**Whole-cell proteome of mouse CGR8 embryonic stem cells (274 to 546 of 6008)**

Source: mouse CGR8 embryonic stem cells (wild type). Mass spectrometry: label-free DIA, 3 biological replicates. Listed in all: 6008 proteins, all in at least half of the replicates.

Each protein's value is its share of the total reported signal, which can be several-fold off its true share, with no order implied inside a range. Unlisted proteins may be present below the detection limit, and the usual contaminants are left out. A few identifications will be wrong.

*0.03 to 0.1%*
Aars1 Alanine--tRNA ligase, cytoplasmic [Q8BGQ7]
Acads Short-chain specific acyl-CoA dehydrogenase, mitochondrial [Q07417]
Acly ATP-citrate synthase [Q91V92]
Aco2 Aconitate hydratase, mitochondrial [Q99KI0]
Actn4 Alpha-actinin-4 [P57780]
Adrm1 Proteasomal ubiquitin receptor ADRM1 [Q9JKV1]
Adss2 Adenylosuccinate synthetase isozyme 2 [P46664]
Ahcy Adenosylhomocysteinase [P50247]
Aifm1 Apoptosis-inducing factor 1, mitochondrial [Q9Z0X1]
Aldh4a1 Delta-1-pyrroline-5-carboxylate dehydrogenase, mitochondrial [Q8CHT0]
Alyref THO complex subunit 4 [O08583]
Anp32a Acidic leucine-rich nuclear phosphoprotein 32 family member A [O35381]
Anp32b Acidic leucine-rich nuclear phosphoprotein 32 family member B [Q9EST5]
Anxa6 Annexin A6 [P14824]
Anxa7 Annexin A7 [Q07076]
Apex1 DNA repair nuclease/redox regulator APEX1 [P28352]
Api5 Apoptosis inhibitor 5 [O35841]
Asns Asparagine synthetase [glutamine-hydrolyzing] [Q61024]
Ass1 Argininosuccinate synthase [P16460]
Atic Bifunctional purine biosynthesis protein ATIC [Q9CWJ9]
Atp1b1 Sodium/potassium-transporting ATPase subunit beta-1 [P14094]
Atp5me ATP synthase F(0) complex subunit e, mitochondrial [Q06185]
Atp5mg ATP synthase F(0) complex subunit g, mitochondrial [Q9CPQ8]
Atp6v1b2 V-type proton ATPase subunit B, brain isoform [P62814]
Atp6v1g1 V-type proton ATPase subunit G 1 [Q9CR51]
Banf1 Barrier-to-autointegration factor [O54962]
Bax Apoptosis regulator BAX [Q07813]
Bclaf1 Bcl-2-associated transcription factor 1 [Q8K019]
Cad Multifunctional protein CAD [B2RQC6]
Cald1 Caldesmon 1 [E9QA15]
Cand1 Cullin-associated NEDD8-dissociated protein 1 [Q6ZQ38]
Cap1 Adenylyl cyclase-associated protein 1 [P40124]
Capzb F-actin-capping protein subunit beta [P47757]
Cast Calpastatin [P51125]
Cat Catalase [P24270]
Cbx1 Chromobox protein homolog 1 [P83917]
Cct6b T-complex protein 1 subunit zeta-2 [Q61390]
Cct7 T-complex protein 1 subunit eta [P80313]
Cdc37 Hsp90 co-chaperone Cdc37 [Q61081]
Cdc42 Cell division control protein 42 homolog [P60766]
Cdc5l Cell division cycle 5-like protein [Q6A068]
Cfdp1 Craniofacial development protein 1 [O88271]
Chchd2 Coiled-coil-helix-coiled-coil-helix domain-containing protein 2 [Q9D1L0]
Ciapin1 Anamorsin [Q8WTY4]
Ckap4 Cytoskeleton-associated protein 4 [Q8BMK4]
Clpx ATP-dependent clpX-like chaperone, mitochondrial [Q9JHS4]
Cnbp CCHC-type zinc finger nucleic acid binding protein [P53996]
Cnn3 Calponin-3 [Q9DAW9]
Copb1 Coatomer subunit beta [Q9JIF7]
Copz1 Coatomer subunit zeta-1 [P61924]
Cox4i1 Cytochrome c oxidase subunit 4 isoform 1, mitochondrial [P19783]
Cpsf6 Cleavage and polyadenylation specificity factor subunit 6 [Q6NVF9]
Cs Citrate synthase, mitochondrial [Q9CZU6]
Cse1l Exportin-2 [Q9ERK4]
Cstb Cystatin-B [Q62426]
Ctnna1 Catenin alpha-1 [P26231]
Ctsd Cathepsin D [P18242]
Cyb5r3 NADH-cytochrome b5 reductase 3 [Q9DCN2]
Cycs Cytochrome c, somatic [P62897]
D1Pas1/Ddx3y/Ddx3x Putative ATP-dependent RNA helicase Pl10 [P16381]
Dars1 Aspartate--tRNA ligase, cytoplasmic [Q922B2]
Dazap1 DAZ-associated protein 1 [Q9JII5]
Ddah2 Putative hydrolase DDAH2 [Q99LD8]
Ddb1 DNA damage-binding protein 1 [Q3U1J4]
Ddx1 ATP-dependent RNA helicase DDX1 [Q91VR5]
Ddx17 Probable ATP-dependent RNA helicase DDX17 [Q501J6]
Ddx18 ATP-dependent RNA helicase DDX18 [Q8K363]
Ddx39b Spliceosome RNA helicase Ddx39b [Q9Z1N5]
Decr1 2,4-dienoyl-CoA reductase [(3E)-enoyl-CoA-producing], mitochondrial [Q9CQ62]
Dek Protein DEK [Q7TNV0]
Dhx9 ATP-dependent RNA helicase A [O70133]
Dlat Dihydrolipoyllysine-residue acetyltransferase component of pyruvate dehydrogenase complex, mitochondrial [Q8BMF4]
Dnaja2 DnaJ homolog subfamily A member 2 [Q9QYJ0]
Dnajc8 DnaJ homolog subfamily C member 8 [Q6NZB0]
Dnpep Aspartyl aminopeptidase [Q9Z2W0]
Dut Deoxyuridine 5'-triphosphate nucleotidohydrolase [Q9CQ43]
Dync1h1 Cytoplasmic dynein 1 heavy chain 1 [Q9JHU4]
Eef1d Elongation factor 1-delta [P57776]
Eif2a Eukaryotic translation initiation factor 2A [Q8BJW6]
Eif2s1 Eukaryotic translation initiation factor 2 subunit 1 [Q6ZWX6]
Eif2s2 Eukaryotic translation initiation factor 2 subunit 2 [Q99L45]
Eif3b Eukaryotic translation initiation factor 3 subunit B [Q8JZQ9]
Eif3g Eukaryotic translation initiation factor 3 subunit G [Q9Z1D1]
Eif3k Eukaryotic translation initiation factor 3 subunit K [Q9DBZ5]
Eif4b Eukaryotic translation initiation factor 4B [Q8BGD9]
Elavl1 ELAV-like protein 1 [P70372]
Elob Elongin-B [P62869]
Eprs1 Bifunctional glutamate/proline--tRNA ligase [Q8CGC7]
Erh Enhancer of rudimentary homolog [P84089]
Etfa Electron transfer flavoprotein subunit alpha, mitochondrial [Q99LC5]
Etfb Electron transfer flavoprotein subunit beta [Q9DCW4]
Ezr Ezrin [P26040]
Fabp5 Fatty acid-binding protein 5 [Q05816]
Fasn Fatty acid synthase [P19096]
Fbl rRNA 2'-O-methyltransferase fibrillarin [P35550]
Fh Fumarate hydratase, mitochondrial [P97807]
Fkbp1a Peptidyl-prolyl cis-trans isomerase FKBP1A [P26883]
Flna Filamin-A [Q8BTM8]
Fscn1 Fascin [Q61553]
G3bp1 Ras GTPase-activating protein-binding protein 1 [P97855]
G3bp2 Ras GTPase-activating protein-binding protein 2 [P97379]
Gldc Glycine dehydrogenase (decarboxylating), mitochondrial [Q91W43]
Glrx3 Glutaredoxin-3 [Q9CQM9]
Gpi Glucose-6-phosphate isomerase [P06745]
Gtpbp4 GTP-binding protein 4 [Q99ME9]
H2ac4/H2ac6/H2ac7/… Histone H2A type 1-B [C0HKE1]
H2bc14/H2bc9/H2bc18/… Histone H2B type 1-M [P10854]
Hars1 Histidine--tRNA ligase, cytoplasmic [Q61035]
Hat1 Histone acetyltransferase type B catalytic subunit [Q8BY71]
Hcfc1 Host cell factor 1 [Q61191]
Hdgf Hepatoma-derived growth factor [P51859]
Hells Lymphocyte-specific helicase [Q60848]
Hmgcs1 Hydroxymethylglutaryl-CoA synthase, cytoplasmic [Q8JZK9]
Hnrnpa0 Heterogeneous nuclear ribonucleoprotein A0 [Q9CX86]
Hnrnpd Heterogeneous nuclear ribonucleoprotein D0 [Q60668]
Hyou1 Hypoxia up-regulated protein 1 [Q9JKR6]
Idh1 Isocitrate dehydrogenase [NADP] cytoplasmic [O88844]
Idh3a Isocitrate dehydrogenase [NAD] subunit alpha, mitochondrial [Q9D6R2]
Ilf2 Interleukin enhancer-binding factor 2 [Q9CXY6]
Ilf3 Interleukin enhancer-binding factor 3 [Q9Z1X4]
Ipo5 Importin-5 [Q8BKC5]
Ipo7 Importin-7 [Q9EPL8]
Jade1 Protein Jade-1 [Q6ZPI0]
Kars1 Lysine--tRNA ligase [Q99MN1]
Khdrbs1 KH domain-containing, RNA-binding, signal transduction-associated protein 1 [Q60749]
Kpna2 Importin subunit alpha-1 [P52293]
L1td1 LINE-1 type transposase domain-containing protein 1 [Q587J6]
Lmnb2 Lamin-B2 [P21619]
Lrrc59 Leucine-rich repeat-containing protein 59 [Q922Q8]
Macroh2a1 Core histone macro-H2A.1 [Q9QZQ8]
Map4 Microtubule-associated protein 4 [P27546]
Mat2a S-adenosylmethionine synthase isoform type-2 [Q3THS6]
Matr3 Matrin-3 [Q8K310]
Mcm3 DNA replication licensing factor MCM3 [P25206]
Mcm4 DNA replication licensing factor MCM4 [P49717]
Mcm5 DNA replication licensing factor MCM5 [P49718]
Mcm7 DNA replication licensing factor MCM7 [Q61881]
Mdn1 Midasin [A2ANY6]
Msh2 DNA mismatch repair protein Msh2 [P43247]
Mtx1 Metaxin-1 [P47802]
Myl12b Myosin regulatory light chain 12B [Q3THE2]
Nap1l1 Nucleosome assembly protein 1-like 1 [P28656]
Nars1 Asparagine--tRNA ligase, cytoplasmic [Q8BP47]
Nedd4 E3 ubiquitin-protein ligase NEDD4 [P46935]
Nfyb Nuclear transcription factor Y subunit beta [P63139]
Nifk MKI67 FHA domain-interacting nucleolar phosphoprotein [Q91VE6]
Nono Non-POU domain-containing octamer-binding protein [Q99K48]
Nop56 Nucleolar protein 56 [Q9D6Z1]
Npepps Puromycin-sensitive aminopeptidase [Q11011]
Npm3 Nucleoplasmin-3 [Q9CPP0]
Nudc Nuclear migration protein nudC [O35685]
Nudt21 Cleavage and polyadenylation specificity factor subunit 5 [Q9CQF3]
Numa1 Nuclear mitotic apparatus protein 1 [E9Q7G0]
Nup93 Nuclear pore complex protein Nup93 [Q8BJ71]
Ogt UDP-N-acetylglucosamine--peptide N-acetylglucosaminyltransferase 110 kDa subunit [Q8CGY8]
Orc1 Origin recognition complex subunit 1 [Q9Z1N2]
P4hb Protein disulfide-isomerase [P09103]
Paics Bifunctional phosphoribosylaminoimidazole carboxylase/phosphoribosylaminoimidazole succinocarboxamide synthetase [Q9DCL9]
Pak4 Serine/threonine-protein kinase PAK 4 [Q8BTW9]
Park7 Parkinson disease protein 7 homolog [Q99LX0]
Pdap1 28 kDa heat- and acid-stable phosphoprotein [Q3UHX2]
Pdia4 Protein disulfide-isomerase A4 [P08003]
Pdlim1 PDZ and LIM domain protein 1 [O70400]
Pfas Phosphoribosylformylglycinamidine synthase [Q5SUR0]
Pgd 6-phosphogluconate dehydrogenase, decarboxylating [Q9DCD0]
Pgk2/Pgk1 Phosphoglycerate kinase 2 [P09041]
Phgdh D-3-phosphoglycerate dehydrogenase [Q61753]
Plec Plectin [Q9QXS1]
Pmvk Phosphomevalonate kinase [Q9D1G2]
Ppid Peptidyl-prolyl cis-trans isomerase D [Q9CR16]
Ppp1ca/Ppp1cb/Ppp1cc Serine/threonine-protein phosphatase PP1-alpha catalytic subunit [P62137]
Ppp2r1a Serine/threonine-protein phosphatase 2A 65 kDa regulatory subunit A alpha isoform [Q76MZ3]
Pqbp1 Polyglutamine-binding protein 1 [Q91VJ5]
Prpf3 U4/U6 small nuclear ribonucleoprotein Prp3 [Q922U1]
Prps2 Ribose-phosphate pyrophosphokinase 2 [Q9CS42]
Psat1 Phosphoserine aminotransferase [Q99K85]
Psip1 PC4 and SFRS1-interacting protein [Q99JF8]
Psma5 Proteasome subunit alpha type-5 [Q9Z2U1]
Psma7 Proteasome subunit alpha type-7 [Q9Z2U0]
Psmb1 Proteasome subunit beta type-1 [O09061]
Psmc1 26S proteasome regulatory subunit 4 [P62192]
Psmc3 26S proteasome regulatory subunit 6A [O88685]
Psmd1 26S proteasome non-ATPase regulatory subunit 1 [Q3TXS7]
Psmd11 26S proteasome non-ATPase regulatory subunit 11 [Q8BG32]
Psmd4 26S proteasome non-ATPase regulatory subunit 4 [O35226]
Puf60 Poly(U)-binding-splicing factor PUF60 [Q3UEB3]
Pycr2 Pyrroline-5-carboxylate reductase 2 [Q922Q4]
Rab7a Ras-related protein Rab-7a [P51150]
Ranbp1 Ran-specific GTPase-activating protein [P34022]
Rars1 Arginine--tRNA ligase, cytoplasmic [Q9D0I9]
Rbbp7 Histone-binding protein RBBP7 [Q60973]
Rbm14 RNA-binding protein 14 [Q8C2Q3]
Rbm8a RNA-binding protein 8A [Q9CWZ3]
Rbmxl1 RNA binding motif protein, X-linked-like-1 [Q91VM5]
Rbmxl2 RNA-binding motif protein, X-linked-like 2 [Q9DAE2]
Resf1 Retroelement silencing factor 1 [Q5DTW7]
Rnps1 RNA-binding protein with serine-rich domain 1 [Q99M28]
Rpa3 Replication protein A 14 kDa subunit [Q9CQ71]
Rpl23a Large ribosomal subunit protein uL23 [P62751]
Rplp1 Large ribosomal subunit protein P1 [P47955]
Rplp2 Large ribosomal subunit protein P2 [P99027]
Rpn1 Dolichyl-diphosphooligosaccharide--protein glycosyltransferase subunit 1 [Q91YQ5]
Rps27/Rps27l Small ribosomal subunit protein eS27 [Q6ZWU9]
Rsl1d1 Ribosomal L1 domain-containing protein 1 [Q8BVY0]
RTRAF RNA transcription, translation and transport factor protein [Q9CQE8]
Ruvbl1 RuvB-like 1 [P60122]
Ruvbl2 RuvB-like 2 [Q9WTM5]
Sae1 SUMO-activating enzyme subunit 1 [Q9R1T2]
Safb Scaffold attachment factor B1 [D3YXK2]
Sarnp SAP domain-containing ribonucleoprotein [Q9D1J3]
Scyl2 SCY1-like protein 2 [Q8CFE4]
Sec61b Protein transport protein Sec61 subunit beta [Q9CQS8]
Septin2 Septin-2 [P42208]
Sf1 Splicing factor 1 [Q64213]
Sf3b1 Splicing factor 3B subunit 1 [Q99NB9]
Sf3b2 Splicing factor 3B subunit 2 [Q3UJB0]
Shmt1 Serine hydroxymethyltransferase, cytosolic [P50431]
Shmt2 Serine hydroxymethyltransferase, mitochondrial [Q9CZN7]
Skp1 S-phase kinase-associated protein 1 [Q9WTX5]
Slc25a4 ADP/ATP translocase 1 [P48962]
Slc3a2 Amino acid transporter heavy chain SLC3A2 [P10852]
Smarca5 SWI/SNF-related matrix-associated actin-dependent regulator of chromatin subfamily A member 5 [Q91ZW3]
Snd1 Staphylococcal nuclease domain-containing protein 1 [Q78PY7]
Snrpa U1 small nuclear ribonucleoprotein A [Q62189]
Snrpa1 U2 small nuclear ribonucleoprotein A' [P57784]
Snrpd3 Small nuclear ribonucleoprotein Sm D3 [P62320]
Snrpg Small nuclear ribonucleoprotein G [P62309]
Snw1 SNW domain-containing protein 1 [Q9CSN1]
Sod2 Superoxide dismutase [Mn], mitochondrial [P09671]
Srcap Snf2-related CREBBP activator protein [A0A087WQ44]
Srm Spermidine synthase [Q64674]
Srrt Serrate RNA effector molecule homolog [Q99MR6]
Srsf1 Serine/arginine-rich splicing factor 1 [Q6PDM2]
Ssb Lupus La protein homolog [P32067]
St13 Hsc70-interacting protein [Q99L47]
Sugt1 Protein SGT1 homolog [Q9CX34]
Sumo2/Sumo3 Small ubiquitin-related modifier 2 [P61957]
Tardbp TAR DNA-binding protein 43 [Q921F2]
Tcea1 Transcription elongation factor A protein 1 [P10711]
Tcof1 Treacle protein [O08784]
Tecr Very-long-chain enoyl-CoA reductase [Q9CY27]
Tfrc Transferrin receptor protein 1 [Q62351]
Thrap3 Thyroid hormone receptor-associated protein 3 [Q569Z6]
Tmpo Lamina-associated polypeptide 2, isoforms alpha/zeta [Q61033]
Top2a DNA topoisomerase 2-alpha [Q01320]
Tpr Nucleoprotein TPR [F6ZDS4]
Tra2b Transformer-2 protein homolog beta [P62996]
Tufm Elongation factor Tu, mitochondrial [Q8BFR5]
Txnl1 Thioredoxin-like protein 1 [Q8CDN6]
Uba1y/Uba1 Ubiquitin-like modifier-activating enzyme 1 Y [P31254]
Ube2i SUMO-conjugating enzyme UBC9 [P63280]
Uchl1 Ubiquitin carboxyl-terminal hydrolase isozyme L1 [Q9R0P9]
Upp1 Uridine phosphorylase 1 [P52624]
Usp14 Ubiquitin carboxyl-terminal hydrolase 14 [Q9JMA1]
Utf1 Undifferentiated embryonic cell transcription factor 1 [Q6J1H4]
Vapa Vesicle-associated membrane protein-associated protein A [Q9WV55]
Vars1 Valine--tRNA ligase [Q9Z1Q9]
Vdac1 Non-selective voltage-gated ion channel VDAC1 [Q60932]
Vim Vimentin [P20152]
Washc2 WASH complex subunit 2 [Q6PGL7]
Xpo1 Exportin-1 [Q6P5F9]
Ywhab 14-3-3 protein beta/alpha [Q9CQV8]
Ywhaq 14-3-3 protein theta [P68254]

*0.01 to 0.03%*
Hypk Huntingtin-interacting protein K [Q9CR41]
Lars1 Leucine--tRNA ligase, cytoplasmic [Q8BMJ2]
Mcm2 DNA replication licensing factor MCM2 [P97310]
Mcm6 DNA replication licensing factor MCM6 [P97311]
Myef2 Myelin expression factor 2 [Q8C854]
Plin3 Perilipin-3 [Q9DBG5]
Rif1 Telomere-associated protein RIF1 [Q6PR54]
Sf3a3 Splicing factor 3A subunit 3 [Q9D554]
Slc2a3 Solute carrier family 2, facilitated glucose transporter member 3 [P32037]
Sumo1 Small ubiquitin-related modifier 1 [P63166]